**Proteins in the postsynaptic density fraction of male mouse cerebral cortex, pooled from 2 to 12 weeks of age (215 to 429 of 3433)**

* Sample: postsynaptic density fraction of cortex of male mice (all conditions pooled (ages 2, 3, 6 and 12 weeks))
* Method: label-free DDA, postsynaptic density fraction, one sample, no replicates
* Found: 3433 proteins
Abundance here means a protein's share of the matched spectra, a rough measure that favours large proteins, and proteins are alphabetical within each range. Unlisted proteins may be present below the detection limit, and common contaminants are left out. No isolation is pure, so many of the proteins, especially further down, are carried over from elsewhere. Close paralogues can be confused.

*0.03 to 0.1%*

* ankyrin repeat and sterile alpha motif domain-containing protein 1B isoform X13 (1039734532)
* flotillin-2 isoform X1 (1039735679)
* myotubularin-related protein 5 isoform X4 (1039749706)
* synaptojanin-1 isoform X13 (1039750357)
* voltage-dependent N-type calcium channel subunit alpha-1B isoform X3 (1039758857)
* eukaryotic translation initiation factor 4 gamma 3 isoform X1 (1039767501)
* dnaJ homolog subfamily C member 11 isoform X1 (1039767586)
* Mark1 protein (109730639)
* FERM, RhoGEF and pleckstrin domain-containing protein 1 (110349752)
* pleckstrin homology domain-containing family A member 5 (110835706)
* GABA-B receptor (11093516)
* Gria3 protein (111598731)
* tropomodulin-1 (11230778)
* abl interactor 1 isoform 1 (116089341)
* excitatory amino acid transporter 2 isoform 1 (117606277)
* Cytospin-B (117949789)
* unconventional myosin-Id (118026911)
* Pgam5 protein, partial (118600930)
* cyclin-dependent kinase-like 5 (124244037)
* serine/threonine-protein kinase TAO1 (124358959)
* gamma-aminobutyric acid type B receptor subunit 2 precursor (124487263)
* constitutive coactivator of PPAR-gamma-like protein 1 (126090857)
* junctional protein associated with coronary artery disease (126506316)
* unnamed protein product (12851187)
* unnamed protein product (12851918)
* tubulin beta-3 chain (12963615)
* Noelin (13124378)
* cytochrome b-c1 complex subunit 7 (13385726)
* LIM and calponin homology domains-containing protein 1 isoform 1 (134053896)
* Rab6-interacting protein 2 isoform A (13445784)
* Nucleolin (13529464)
* guanine nucleotide-binding protein G(I)/G(S)/G(T) subunit beta-2 (13937391)
* wiskott-Aldrich syndrome protein family member 1 (13994209)
* triple functional domain protein (145587082)
* Neuronal-specific septin-3 (147744591)
* phosphatidylinositol 4-kinase, catalytic, alpha polypeptide (148665040)
* heat shock protein 12A, isoform CRA_a (148669864)
* guanine nucleotide binding protein, alpha inhibiting 1 (148671281)
* casein kinase 1, epsilon, isoform CRA_b, partial (148672704)
* heat shock protein 110, isoform CRA_a, partial (148673922)
* Metadherin, isoform CRA_b, partial (148676911)
* EF hand domain containing 2 (148681465)
* 148681697
* mCG13479, isoform CRA_a (148682392)
* RAS-related C3 botulinum substrate 1, isoform CRA_b, partial (148687100)
* cytoplasmic linker 2, isoform CRA_c, partial (148687481)
* mCG10343, isoform CRA_c, partial (148689581)
* reticulon 4, isoform CRA_d (148691850)
* glycerol phosphate dehydrogenase 2, mitochondrial (148694984)
* UPF1 regulator of nonsense transcripts homolog (yeast), isoform CRA_a, partial (148696866)
* mCG17007, partial (148700589)
* microtubule-associated protein tau, isoform CRA_g, partial (148702269)
* 148704518
* dihydrolipoamide dehydrogenase, partial (148704970)
* mCG18900, partial (148705042)
* mCG11629, isoform CRA_d, partial (148705321)
* collapsin response mediator protein 1, isoform CRA_b, partial (148705576)
* mCG140911, isoform CRA_b, partial (148706278)
* pleckstrin and Sec7 domain containing, isoform CRA_b, partial (148710042)
* syntaxin-1A (15011853)
* brevican core protein isoform 1 precursor (157951688)
* Chain A, Localisation Of Dynein Light Chains 1 And 2 And Their Pro- Apoptotic Ligands (159162926)
* heterogeneous nuclear ribonucleoprotein U (160333923)
* cadherin-2 preproprotein (161760627)
* stress-70 protein, mitochondrial (162461907)
* septin-9 isoform b (164698481)
* dihydrolipoamide S-acetyltransferase precursor (16580128)
* disabled homolog 2-interacting protein isoform 2 (166295212)
* sideroflexin-3 isoform 1 (16716499)
* TBC1 domain family member 10B (167614490)
* K+ channel beta2 subunit (1695270)
* adhesion G protein-coupled receptor B3 precursor (169790905)
* aconitate hydratase, mitochondrial precursor (18079339)
* 60 kDa heat shock protein, mitochondrial (183396771)
* Mtch1 protein (18605695)
* Calcium channel, voltage-dependent, R type, alpha 1E subunit (187956267)
* Arhgap21 protein (187956405)
* V-type proton ATPase subunit C 1 (189339262)
* ubiquitin carboxyl-terminal hydrolase CYLD isoform a (189491655)
* NADH dehydrogenase [ubiquinone] flavoprotein 1, mitochondrial precursor (19526814)
* PC4 and SFRS1-interacting protein isoform 1 (19527168)
* electrogenic sodium bicarbonate cotransporter 1 isoform b (210147430)
* nebulette (21311871)
* mitochondrial 2-oxoglutarate/malate carrier protein (21312994)
* acetyl-CoA acetyltransferase, mitochondrial precursor (21450129)
* caM kinase-like vesicle-associated protein (21704242)
* metabotropic glutamate receptor 5 isoform b precursor (219801747)
* inositol-trisphosphate 3-kinase A (22122643)
* cytoplasmic dynein 1 light intermediate chain 1 (22122795)
* NACHT and WD repeat domain-containing protein 2 (222418589)
* Cttnbp2 protein (223461282)
* Tankyrase 1 binding protein 1 (223462297)
* huntingtin-interacting protein 1 (225007582)
* WD repeat-containing protein 7 (226494598)
* Ribosome-binding protein 1 (23822106)
* T-complex protein 1 subunit eta (238814391)
* 60S ribosomal protein L5 (23956082)
* actin-related protein 3 (23956222)
* paralemmin-1 isoform 1 (239985639)
* myelin expression factor 2 isoform 1 (244790087)
* BTB/POZ domain-containing protein KCTD16 (247494171)
* brain-enriched guanylate kinase-associated protein (253683505)
* 78 kDa glucose-regulated protein precursor (254540166)
* NADH dehydrogenase [ubiquinone] 1 alpha subcomplex subunit 9, mitochondrial precursor (254692859)
* valine--tRNA ligase (255069795)
* TBC1 domain family member 24 isoform a (255522817)
* immunoglobulin-like domain-containing receptor 2 precursor (257153319)
* mKIAA0531 protein (26006171)
* unnamed protein product (26326751)
* unnamed protein product (26354649)
* MICOS complex subunit Mic25 isoform 2 (267844806)
* rho GTPase-activating protein 39 isoform 1 (269973897)
* elongation factor Tu, mitochondrial isoform 1 (27370092)
* dynactin subunit 2 isoform 3 (28076935)
* membrane-associated guanylate kinase, WW and PDZ domain-containing protein 2 isoform 1 (282721034)
* mKIAA0578 protein (28394197)
* Prkar2b protein (28913745)
* mKIAA0284 protein (28972129)
* mKIAA0716 protein (28972363)
* mKIAA1176 protein (28972652)
* histone H2B type 1-H (30061387)
* Rpl7a protein, partial (30410942)
* 60S ribosomal protein L4 (30794450)
* intersectin-2 isoform 1 (312176401)
* tight junction protein ZO-2 isoform 1 (312222765)
* coronin-1C (31542413)
* V-type proton ATPase subunit d 1 (31981304)
* malate dehydrogenase, mitochondrial precursor (31982186)
* Gja1 protein (33286888)
* myosin light polypeptide 6 isoform MLC3sm (33620739)
* glutamate receptor 1 isoform 2 precursor (34328128)
* disks large homolog 1 isoform 5 (356995923)
* tropomyosin alpha-3 chain isoform Tpm3.2cy (359279908)
* probable E3 ubiquitin-protein ligase HECTD4 (359718915)
* mKIAA0455 protein (37359962)
* mKIAA0778 protein (37360088)
* mKIAA0881 protein (37360134)
* regulating synaptic membrane exocytosis protein 2 isoform a (373838741)
* putative tyrosine-protein phosphatase auxilin isoform c (38259194)
* 38325830
* Coronin, actin binding protein, 2B (38541878)
* heat shock protein HSP 90-beta (40556608)
* ADP-ribosylation factor-directed GTPase activating protein isoform a (4063614)
* UDP-N-acetylglucosamine--peptide N-acetylglucosaminyltransferase 110 kDa subunit isoform 1 (46909607)
* cortactin (509495)
* cyclin-G-associated kinase isoform 1 (51317387)
* ARF GTPase-activating protein GIT1 (51921285)
* Ywhaq protein, partial (55153870)
* protein enabled homolog isoform X2 (568910444)
* catenin delta-1 isoform X1 (568915171)
* 1-phosphatidylinositol 4,5-bisphosphate phosphodiesterase beta-4 isoform X1 (568915825)
* serine/threonine-protein kinase PAK 7 isoform X1 (568917008)
* breast carcinoma-amplified sequence 1 homolog isoform X1 (568918827)
* disintegrin and metalloproteinase domain-containing protein 22 isoform X1 (568932688)
* receptor-type tyrosine-protein phosphatase zeta isoform X1 (568939473)
* SLIT-ROBO Rho GTPase-activating protein 3 isoform X1 (568941911)
* serine/threonine-protein kinase LMTK3 isoform X1 (568948028)
* tripartite motif-containing protein 3 isoform X1 (568951059)
* syntaxin-1B isoform X1 (568951073)
* adhesion G protein-coupled receptor L1 isoform X2 (568957049)
* opioid-binding protein/cell adhesion molecule isoform X2 (568959713)
* protein phosphatase 1 regulatory subunit 12A isoform X1 (568966888)
* plasma membrane calcium-transporting ATPase 1 isoform X1 (568968333)
* growth arrest-specific protein 7 isoform X1 (568971608)
* unconventional myosin-Ic isoform X1 (568972076)
* septin-4 isoform X1 (568972207)
* misshapen-like kinase 1 isoform X1 (568974701)
* MAP/microtubule affinity-regulating kinase 3 isoform X1 (568978894)
* neurexin 3 isoform X1 (568978942)
* serine/threonine-protein phosphatase 2A 56 kDa regulatory subunit gamma isoform isoform X1 (568979761)
* dematin isoform X4 (568986678)
* brain-specific angiogenesis inhibitor 1 isoform X1 (568991001)
* adenomatous polyposis coli protein isoform X1 (569003029)
* synaptotagmin-7 isoform X1 (569007526)
* SH3 domain-containing kinase-binding protein 1 isoform X1 (569012144)
* glyceraldehyde-3-phosphate dehydrogenase isoform 1 (576080555)
* protein shisa-7 isoform 2 precursor (594009839)
* mKIAA4025 protein (60360216)
* dihydropyrimidinase-related protein 3 CRMP4b (612407885)
* cytoskeleton-associated protein 4 (62526118)
* cytochrome c oxidase subunit 4 isoform 1, mitochondrial isoform 1 (651165917)
* F-actin-capping protein subunit alpha-2 (6671672)
* flotillin-1 (6679809)
* Chain C, Paf-Ah Holoenzyme: Lis1ALFA2 (67463777)
* sodium/potassium-transporting ATPase subunit beta-1 (6753138)
* voltage-dependent calcium channel subunit alpha-2/delta-3 precursor (6753236)
* T-complex protein 1 subunit gamma (6753320)
* coronin-1A isoform 1 (6753492)
* coronin-1B (6753494)
* protein kinase C gamma type isoform 1 (6755080)
* 40S ribosomal protein S3 (6755372)
* synaptosomal-associated protein 25 isoform a (6755588)
* 14-3-3 protein eta (6756037)
* 14-3-3 protein zeta/delta isoform 1 (6756041)
* tubulin beta-5 chain (7106439)
* clathrin coat assembly protein AP180 isoform 1 (7305507)
* unnamed protein product (74139645)
* unnamed protein product (74141990)
* unnamed protein product (74178273)
* unnamed protein product (74210167)
* paralemmin A kinase anchor protein (752507732)
* ATP-dependent RNA helicase A isoform X1 (755493774)
* astrotactin-1 isoform X1 (755495397)
* syntaphilin isoform X1 (755499655)
* WD repeat-containing protein 47 isoform X2 (755504812)
* adhesion G protein-coupled receptor B2 isoform X1 (755508137)
* rabphilin-3A isoform X1 (755513554)
* protein-methionine sulfoxide oxidase MICAL3 isoform X1 (755516345)
* E3 ubiquitin-protein ligase MYCBP2 isoform X1 (755547588)
* voltage-dependent L-type calcium channel subunit beta-4 isoform a (80861468)
* fatty acid synthase (93102409)
* vesicle-associated membrane protein-associated protein A (94721328)
* mitochondrial carrier homolog 2 isoform 1x (954794740)
* LETM1 and EF-hand domain-containing protein 1, mitochondrial precursor (9789997)
* leucine-rich glioma-inactivated protein 1 precursor (9938002)